Protein content of the mouse right ventricle on a standard chow diet (1 to 274 of 4933)

Right ventricles were dissected from adult mice fed standard chow. These mice are the healthy reference for a three-hit model of heart failure with preserved ejection fraction, in which high-fat diet, L-NAME and chronic hypoxia cause left ventricular diastolic dysfunction and right ventricular strain. Whole tissue was analysed by label-free data-independent proteomics.

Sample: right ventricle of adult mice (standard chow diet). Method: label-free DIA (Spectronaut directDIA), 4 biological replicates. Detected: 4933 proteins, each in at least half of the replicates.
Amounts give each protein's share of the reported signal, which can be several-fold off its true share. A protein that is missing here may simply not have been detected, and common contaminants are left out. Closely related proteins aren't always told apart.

Actin, alpha cardiac muscle 1 (Actc1): 46000 ppm; Myosin light chain 3 (Myl3): 35000 ppm; Myosin-7 (Myh7): 32000 ppm; ATP synthase F(1) complex catalytic subunit beta, mitochondrial (Atp5f1b): 27000 ppm; ATP synthase F(1) complex subunit alpha, mitochondrial (Atp5f1a): 26000 ppm; Myosin-6 (Myh6): 24000 ppm; Myosin regulatory light chain 2, ventricular/cardiac muscle isoform (Myl2): 23000 ppm; Beta-globin (Hbb-bs): 22000 ppm; Tropomyosin alpha-1 chain (Tpm1): 19000 ppm; ADP/ATP translocase 1 (Slc25a4): 16000 ppm; Cytochrome c oxidase subunit 2 (Mtco2): 14000 ppm; ADP/ATP translocase 2 (Slc25a5): 13000 ppm; Malate dehydrogenase, mitochondrial (Mdh2): 13000 ppm; Creatine kinase S-type, mitochondrial (Ckmt2): 12000 ppm; Albumin (Alb): 11000 ppm; Hemoglobin subunit alpha (Hba): 11000 ppm.
Aconitate hydratase, mitochondrial (Aco2): 10000 ppm; Myoglobin (Mb): 9800 ppm; 3-ketoacyl-CoA thiolase, mitochondrial (Acaa2): 9600 ppm; Trifunctional enzyme subunit beta, mitochondrial (Hadhb): 9500 ppm; Solute carrier family 25 member 3 (Slc25a3): 9300 ppm; Fatty acid-binding protein, heart (Fabp3): 8800 ppm; Isocitrate dehydrogenase [NADP], mitochondrial (Idh2): 8800 ppm; ATP synthase F(0) complex subunit f, mitochondrial (Atp5mf): 8700 ppm; Cytochrome c oxidase subunit 5A, mitochondrial (Cox5a): 8600 ppm; Cytochrome c oxidase subunit 4 isoform 1, mitochondrial (Cox4i1): 8200 ppm; Glyceraldehyde-3-phosphate dehydrogenase (Gapdh): 8000 ppm; Troponin I, cardiac muscle (Tnni3): 7900 ppm; Troponin T, cardiac muscle (Tnnt2): 7800 ppm; Histone H2A type 1-B (H2ac4/H2ac6/H2ac7/…): 7600 ppm; Malate dehydrogenase, cytoplasmic (Mdh1): 7600 ppm; Long-chain specific acyl-CoA dehydrogenase, mitochondrial (Acadl): 7600 ppm.
Aspartate aminotransferase, mitochondrial (Got2): 6900 ppm; Creatine kinase M-type (Ckm): 6800 ppm; Troponin C, slow skeletal and cardiac muscles (Tnnc1): 6600 ppm; ATP synthase peripheral stalk subunit OSCP, mitochondrial (Atp5po): 6500 ppm; Cytochrome c oxidase subunit 6B1 (Cox6b1): 6000 ppm; Sarcoplasmic/endoplasmic reticulum calcium ATPase 2 (Atp2a2): 5900 ppm; ATP synthase peripheral stalk subunit d, mitochondrial (Atp5pd): 5900 ppm; Cytochrome c oxidase subunit 5B, mitochondrial (Cox5b): 5900 ppm; Myosin-binding protein C, cardiac-type (Mybpc3): 5900 ppm; Electron transfer flavoprotein subunit beta (Etfb): 5500 ppm; Cytochrome b-c1 complex subunit Rieske, mitochondrial (Uqcrfs1): 5400 ppm; Cytochrome c oxidase subunit NDUFA4 (Ndufa4): 5200 ppm; Cytochrome b-c1 complex subunit 1, mitochondrial (Uqcrc1): 5100 ppm; Electron transfer flavoprotein subunit alpha, mitochondrial (Etfa): 5000 ppm; Cytochrome b-c1 complex subunit 2, mitochondrial (Uqcrc2): 4900 ppm; Cytochrome c, somatic (Cycs): 4900 ppm.
Medium-chain specific acyl-CoA dehydrogenase, mitochondrial (Acadm): 4700 ppm; Citrate synthase, mitochondrial (Cs): 4600 ppm; Fructose-bisphosphate aldolase A (Aldoa): 4600 ppm; Trifunctional enzyme subunit alpha, mitochondrial (Hadha): 4500 ppm; Histone H2B type 1-F/J/L (H2bc7/H2bc9/H2bc4): 4400 ppm; Cytochrome c oxidase subunit 6C (Cox6c): 4400 ppm; Alpha globin 1 (Hba-a1): 4200 ppm; Myosin, heavy polypeptide 13, skeletal muscle (Myh13): 4000 ppm; Alpha-actinin-2 (Actn2): 3700 ppm; Sarcoplasmic/endoplasmic reticulum calcium ATPase 3 (Atp2a3): 3700 ppm; Cytochrome c oxidase subunit 7A1, mitochondrial (Cox7a1): 3600 ppm; Enoyl-CoA delta isomerase 1, mitochondrial (Eci1): 3600 ppm; Desmin (Des): 3600 ppm; 2,4-dienoyl-CoA reductase [(3E)-enoyl-CoA-producing], mitochondrial (Decr1): 3300 ppm; Hydroxyacyl-coenzyme A dehydrogenase, mitochondrial (Hadh): 3300 ppm; Cytochrome c1, heme protein, mitochondrial (Cyc1): 3200 ppm.
Aspartate aminotransferase, cytoplasmic (Got1): 3200 ppm; Cytochrome b-c1 complex subunit 7 (Uqcrb): 3100 ppm; Isocitrate dehydrogenase [NAD] subunit alpha, mitochondrial (Idh3a): 2900 ppm; Dihydrolipoyllysine-residue acetyltransferase component of pyruvate dehydrogenase complex, mitochondrial (Dlat): 2900 ppm; Cytochrome b-c1 complex subunit 6, mitochondrial (Uqcrh): 2900 ppm; Succinate dehydrogenase [ubiquinone] flavoprotein subunit, mitochondrial (Sdha): 2800 ppm; ATP synthase F(1) complex subunit delta, mitochondrial (Atp5f1d): 2800 ppm; Creatine kinase U-type, mitochondrial (Ckmt1): 2800 ppm; Peroxiredoxin-5, mitochondrial (Prdx5): 2700 ppm; ATP synthase peripheral stalk subunit b, mitochondrial (Atp5pb): 2700 ppm; Isocitrate dehydrogenase [NADP] cytoplasmic (Idh1): 2700 ppm; Superoxide dismutase [Mn], mitochondrial (Sod2): 2600 ppm; NADH dehydrogenase [ubiquinone] iron-sulfur protein 3, mitochondrial (Ndufs3): 2600 ppm; Non-selective voltage-gated ion channel VDAC1 (Vdac1): 2600 ppm; Cytochrome b-c1 complex subunit 8 (Uqcrq): 2600 ppm; Sarcalumenin (Srl): 2600 ppm.
Succinate dehydrogenase [ubiquinone] iron-sulfur subunit, mitochondrial (Sdhb): 2600 ppm; Pyruvate kinase PKM (Pkm): 2400 ppm; Very long-chain specific acyl-CoA dehydrogenase, mitochondrial (Acadvl): 2400 ppm; Alpha-crystallin B chain (Cryab): 2400 ppm; NADH dehydrogenase [ubiquinone] flavoprotein 2, mitochondrial (Ndufv2): 2400 ppm; Pyruvate dehydrogenase E1 component subunit alpha, somatic form, mitochondrial (Pdha1): 2300 ppm; ATP synthase peripheral stalk subunit F6, mitochondrial (Atp5pf): 2300 ppm; L-lactate dehydrogenase B chain (Ldhb): 2200 ppm; Acetyl-CoA acetyltransferase, mitochondrial (Acat1): 2200 ppm; Beta-enolase (Eno3): 2200 ppm; ATP synthase F(0) complex subunit e, mitochondrial (Atp5me): 2100 ppm; Long-chain-fatty-acid--CoA ligase 1 (Acsl1): 2100 ppm; Collagen alpha-1(I) chain (Col1a1): 2100 ppm; Fumarate hydratase, mitochondrial (Fh): 2100 ppm; Alpha-enolase (Eno1): 2100 ppm; 2-oxoglutarate dehydrogenase complex component E1 (Ogdh): 2000 ppm.
Dihydrolipoyllysine-residue succinyltransferase component of 2-oxoglutarate dehydrogenase complex, mitochondrial (Dlst): 2000 ppm; Citrate synthase (Csl): 1900 ppm; NADH-ubiquinone oxidoreductase 75 kDa subunit, mitochondrial (Ndufs1): 1900 ppm; Heat shock cognate 71 kDa protein (Hspa8): 1900 ppm; Elongation factor Tu, mitochondrial (Tufm): 1900 ppm; Vimentin (Vim): 1800 ppm; Dihydrolipoyl dehydrogenase, mitochondrial (Dld): 1800 ppm; ATP synthase F(0) complex subunit g, mitochondrial (Atp5mg): 1800 ppm; Pyruvate dehydrogenase E1 component subunit beta, mitochondrial (Pdhb): 1800 ppm; Electron transfer flavoprotein-ubiquinone oxidoreductase, mitochondrial (Etfdh): 1700 ppm; NADH dehydrogenase [ubiquinone] 1 alpha subcomplex subunit 10, mitochondrial (Ndufa10): 1700 ppm; NADH dehydrogenase [ubiquinone] 1 alpha subcomplex subunit 2 (Ndufa2): 1700 ppm; Triosephosphate isomerase (Tpi1): 1700 ppm; NADH dehydrogenase [ubiquinone] 1 alpha subcomplex subunit 8 (Ndufa8): 1700 ppm; Tubulin beta-4B chain (Tubb4b): 1700 ppm; Alpha-actinin-4 (Actn4): 1700 ppm.
LIM domain-binding protein 3 (Ldb3): 1700 ppm; Succinate--CoA ligase [ADP-forming] subunit beta, mitochondrial (Sucla2): 1700 ppm; Superoxide dismutase [Cu-Zn] (Sod1): 1700 ppm; Collagen alpha-2(I) chain (Col1a2): 1700 ppm; 60 kDa heat shock protein, mitochondrial (Hspd1): 1700 ppm; Phosphoglycerate kinase 1 (Pgk1): 1700 ppm; NADH dehydrogenase [ubiquinone] 1 beta subcomplex subunit 11, mitochondrial (Ndufb11): 1600 ppm; Succinate--CoA ligase [ADP/GDP-forming] subunit alpha, mitochondrial (Suclg1): 1600 ppm; Non-selective voltage-gated ion channel VDAC2 (Vdac2): 1600 ppm; Glioblastoma amplified sequence (Nipsnap2): 1600 ppm; Actin, cytoplasmic 1 (Actb): 1600 ppm; Histone H1.3 (H1-3): 1600 ppm; Stress-70 protein, mitochondrial (Hspa9): 1500 ppm; Histone H4 (H4c1): 1500 ppm; Acyl carrier protein, mitochondrial (Ndufab1): 1500 ppm; Calsequestrin-2 (Casq2): 1500 ppm.
ATP synthase subunit gamma (Atp5f1c): 1500 ppm; NADH dehydrogenase [ubiquinone] iron-sulfur protein 4, mitochondrial (Ndufs4): 1500 ppm; Phosphoglycerate mutase 2 (Pgam2): 1400 ppm; NADH dehydrogenase [ubiquinone] flavoprotein 1, mitochondrial (Ndufv1): 1400 ppm; NADH dehydrogenase [ubiquinone] 1 beta subcomplex subunit 10 (Ndufb10): 1400 ppm; NADH dehydrogenase [ubiquinone] iron-sulfur protein 6, mitochondrial (Ndufs6): 1400 ppm; NADH dehydrogenase [ubiquinone] 1 alpha subcomplex subunit 7 (Ndufa7): 1400 ppm; Glycogen phosphorylase, muscle form (Pygm): 1400 ppm; Glutamine amidotransferase-like class 1 domain-containing protein 3, mitochondrial (Gatd3): 1400 ppm; Myosin, heavy chain 15 (Myh15): 1300 ppm; Fatty acid-binding protein, adipocyte (Fabp4): 1300 ppm; NADH dehydrogenase [ubiquinone] 1 beta subcomplex subunit 4 (Ndufb4): 1300 ppm; NADH dehydrogenase [ubiquinone] 1 subunit C2 (Ndufc2): 1300 ppm; Cysteine and glycine-rich protein 3 (Csrp3): 1300 ppm; Short-chain specific acyl-CoA dehydrogenase, mitochondrial (Acads): 1300 ppm; Adenylate kinase isoenzyme 1 (Ak1): 1300 ppm.
Isocitrate dehydrogenase (Idh3b): 1200 ppm; Cytochrome c oxidase subunit 7C, mitochondrial (Cox7c): 1200 ppm; Thioredoxin-dependent peroxide reductase, mitochondrial (Prdx3): 1200 ppm; MICOS complex subunit Mic60 (Immt): 1200 ppm; Phosphatidylethanolamine-binding protein 1 (Pebp1): 1200 ppm; NADH dehydrogenase [ubiquinone] 1 beta subcomplex subunit 3 (Ndufb3): 1200 ppm; Histone H3.3C (H3-5/H3-3a): 1200 ppm; Enoyl-CoA hydratase, mitochondrial (Echs1): 1200 ppm; Titin (Ttn): 1200 ppm; NADH dehydrogenase [ubiquinone] 1 beta subcomplex subunit 8, mitochondrial (Ndufb8): 1100 ppm; NADH dehydrogenase [ubiquinone] 1 beta subcomplex subunit 6 (Ndufb6): 1100 ppm; NADH dehydrogenase [ubiquinone] iron-sulfur protein 8, mitochondrial (Ndufs8): 1100 ppm; 10 kDa heat shock protein, mitochondrial (Hspe1): 1100 ppm; Sodium/potassium-transporting ATPase subunit beta-1 (Atp1b1): 1100 ppm; ENH isoform 1e (Pdlim5): 1100 ppm; Aldo-keto reductase family 1 member B1 (Akr1b1): 1100 ppm.
Actin, alpha skeletal muscle (Acta1): 1100 ppm; Carnitine O-palmitoyltransferase 1, muscle isoform (Cpt1b): 1000 ppm; Tubulin alpha-4A chain (Tuba4a): 990 ppm; NADH dehydrogenase [ubiquinone] iron-sulfur protein 5 (Ndufs5): 990 ppm; NADH dehydrogenase [ubiquinone] 1 beta subcomplex subunit 5, mitochondrial (Ndufb5): 980 ppm; Cysteine-rich protein 2 (Crip2): 960 ppm; Glutathione S-transferase Mu 7 (Gstm7): 940 ppm; Elongation factor 1-alpha 2 (Eef1a2): 940 ppm; NADH dehydrogenase [ubiquinone] iron-sulfur protein 7, mitochondrial (Ndufs7): 930 ppm; Mitochondrial pyruvate carrier 2 (Mpc2): 930 ppm; NADH dehydrogenase [ubiquinone] 1 alpha subcomplex subunit 9, mitochondrial (Ndufa9): 930 ppm; Delta(3,5)-Delta(2,4)-dienoyl-CoA isomerase, mitochondrial (Ech1): 920 ppm; Non-selective voltage-gated ion channel VDAC3 (Vdac3): 890 ppm; ATP synthase F(0) complex subunit k, mitochondrial (Atp5mk): 890 ppm; NADH dehydrogenase [ubiquinone] 1 beta subcomplex subunit 1 (Ndufb1): 880 ppm; Histone H1.4 (H1-4): 870 ppm.
Aldehyde dehydrogenase, mitochondrial (Aldh2): 860 ppm; Nucleoside diphosphate kinase A (Nme1): 840 ppm; Ubiquitin-ribosomal protein eS31 fusion protein (Rps27a): 830 ppm; Platelet glycoprotein 4 (Cd36): 810 ppm; Cytochrome c oxidase subunit 7A2, mitochondrial (Cox7a2): 810 ppm; Mitochondrial 2-oxoglutarate/malate carrier protein (Slc25a11): 790 ppm; Myomesin 2 (Myom2): 790 ppm; Glucose-6-phosphate isomerase (Gpi): 740 ppm; AHNAK nucleoprotein (Ahnak): 740 ppm; NADH dehydrogenase [ubiquinone] 1 alpha subcomplex subunit 12 (Ndufa12): 730 ppm; Protein NDRG2 (Ndrg2): 730 ppm; CDGSH iron-sulfur domain-containing protein 1 (Cisd1): 730 ppm; Heat shock protein HSP 90-beta (Hsp90ab1): 720 ppm; ADP-ribose glycohydrolase MACROD1 (Macrod1): 720 ppm; ATP synthase F(0) complex subunit 8 (Mtatp8): 710 ppm; Collagen alpha-1(II) chain (Col2a1): 710 ppm.
MICOS complex subunit Mic26 (Apoo): 680 ppm; NADH dehydrogenase [ubiquinone] 1 alpha subcomplex subunit 3 (Ndufa3): 670 ppm; ATP synthase F(0) complex subunit C3, mitochondrial (Atp5mc3/Atp5mc1): 660 ppm; 26S proteasome non-ATPase regulatory subunit 4 (Psmd4): 650 ppm; Heat shock protein 75 kDa, mitochondrial (Trap1): 650 ppm; NADH dehydrogenase [ubiquinone] 1 beta subcomplex subunit 7 (Ndufb7): 640 ppm; Protein S100 (S100a1): 620 ppm; Peptidyl-prolyl cis-trans isomerase A (Ppia): 610 ppm; Succinyl-CoA:3-ketoacid coenzyme A transferase 1, mitochondrial (Oxct1): 610 ppm; MICOS complex subunit Mic19 (Chchd3): 590 ppm; Cytochrome c oxidase subunit 6A2, mitochondrial (Cox6a2): 580 ppm; Cytochrome b-c1 complex subunit 9 (Uqcr10): 580 ppm; Glycogen phosphorylase, brain form (Pygb): 570 ppm; Sodium/potassium-transporting ATPase subunit alpha-2 (Atp1a2): 570 ppm; Ferritin heavy chain (Fth1): 560 ppm; Glutathione S-transferase Mu 1 (Gstm1): 550 ppm.
Cytochrome c oxidase subunit 6B2 (Cox6b2): 550 ppm; NADH dehydrogenase [ubiquinone] 1 beta subcomplex subunit 2, mitochondrial (Ndufb2): 540 ppm; L-lactate dehydrogenase A chain (Ldha): 540 ppm; Thioredoxin (Txn): 510 ppm; Succinate dehydrogenase cytochrome b560 subunit, mitochondrial (Sdhc): 510 ppm; Sodium/potassium-transporting ATPase subunit alpha-1 (Atp1a1): 510 ppm; Myozenin-2 (Myoz2): 510 ppm; Myosin light polypeptide 6 (Myl6): 500 ppm; NADH:ubiquinone oxidoreductase core subunit V3 (Ndufv3): 500 ppm; Parkinson disease protein 7 homolog (Park7): 500 ppm; Electrogenic aspartate/glutamate antiporter SLC25A12, mitochondrial (Slc25a12): 500 ppm; Carnitine O-acetyltransferase (Crat): 500 ppm; Cytochrome c oxidase subunit 7B, mitochondrial (Cox7b): 480 ppm; Annexin A6 (Anxa6): 480 ppm; Galectin-1 (Lgals1): 470 ppm; NADH dehydrogenase [ubiquinone] 1 alpha subcomplex subunit 6 (Ndufa6): 460 ppm.
Mitochondrial carnitine/acylcarnitine carrier protein (Slc25a20): 460 ppm; 17beta-hydroxysteroid dehydrogenase type 10/short chain L-3-hydroxyacyl-CoA dehydrogenase (Hsd17b10): 460 ppm; Basigin (Bsg): 450 ppm; Acyl-CoA-binding protein (Dbi): 440 ppm; Methylmalonate-semialdehyde/malonate-semialdehyde dehydrogenase [acylating], mitochondrial (Aldh6a1): 430 ppm; Glutathione S-transferase P 1 (Gstp1): 430 ppm; Nucleoside diphosphate kinase B (Nme2): 420 ppm; Branched-chain-amino-acid aminotransferase, mitochondrial (Bcat2): 420 ppm; Myomesin-1 (Myom1): 410 ppm; NADH dehydrogenase [ubiquinone] 1 beta subcomplex subunit 9 (Ndufb9): 410 ppm; Peroxiredoxin-6 (Prdx6): 410 ppm; Tripartite motif-containing protein 72 (Trim72): 410 ppm; Isocitrate dehydrogenase [NAD] subunit gamma 1, mitochondrial (Idh3g): 400 ppm; NADH dehydrogenase [ubiquinone] 1 alpha subcomplex subunit 13 (Ndufa13): 400 ppm; Apolipoprotein A-I (Apoa1): 390 ppm; 14-3-3 protein zeta/delta (Ywhaz): 390 ppm.
Carnitine O-palmitoyltransferase 2, mitochondrial (Cpt2): 380 ppm; ATP synthase F(1) complex subunit epsilon, mitochondrial (Atp5f1e): 380 ppm; Complement component 1 Q subcomponent-binding protein, mitochondrial (C1qbp): 380 ppm; Isovaleryl-CoA dehydrogenase, mitochondrial (Ivd): 380 ppm; Heat shock protein beta-6 (Hspb6): 380 ppm; NADH dehydrogenase [ubiquinone] iron-sulfur protein 2, mitochondrial (Ndufs2): 370 ppm; Long-chain-fatty-acid--CoA ligase 6 (Acsl6): 370 ppm; Prohibitin 1 (Phb1): 350 ppm; Collagen alpha-2(IV) chain (Col4a2): 340 ppm; Acyl-coenzyme A thioesterase 1 (Acot1): 340 ppm; Endoplasmic reticulum chaperone BiP (Hspa5): 340 ppm; Radixin (Rdx): 340 ppm; Histone H1.2 (H1-2): 330 ppm; ATP synthase F(0) complex subunit j, mitochondrial (Atp5mj): 330 ppm; Receptor expression-enhancing protein (Reep5): 330 ppm; Caveolin-1 (Cav1): 330 ppm.
NADH dehydrogenase [ubiquinone] 1 alpha subcomplex subunit 5 (Ndufa5): 330 ppm; Nebulette (Nebl): 320 ppm; Prosaposin (Psap): 320 ppm; Laminin subunit gamma-1 (Lamc1): 320 ppm; Mitochondrial import inner membrane translocase subunit Tim13 (Timm13): 310 ppm; Histone H1.0 (H1-0): 310 ppm; D-dopachrome decarboxylase (Ddt): 310 ppm; Caveolae-associated protein 1 (Cavin1): 310 ppm; Cathepsin D (Ctsd): 300 ppm; Heat shock protein beta-1 (Hspb1): 300 ppm; Nucleoporin NUP188 (Nup188): 300 ppm; Xin actin-binding repeat-containing protein 2 (Xirp2): 300 ppm; Heterogeneous nuclear ribonucleoproteins A2/B1 (Hnrnpa2b1): 290 ppm; Vinculin (Vcl): 290 ppm; Mitochondrial fission process protein 1 (Mtfp1): 290 ppm; Histidine rich calcium binding protein (Hrc): 290 ppm.
Histone H1.5 (H1-5): 280 ppm; Elongation factor 2 (Eef2): 280 ppm.

The list is led by contractile proteins, mitochondrial ATP synthase, respiratory chain and fatty acid oxidation enzymes, and creatine kinases. Hemoglobin, albumin and myoglobin are among the most abundant proteins. Hemoglobin and albumin reflect blood held in the tissue. Cardiac myosin heavy chain isoforms share many peptides, so how signal is split between them is uncertain.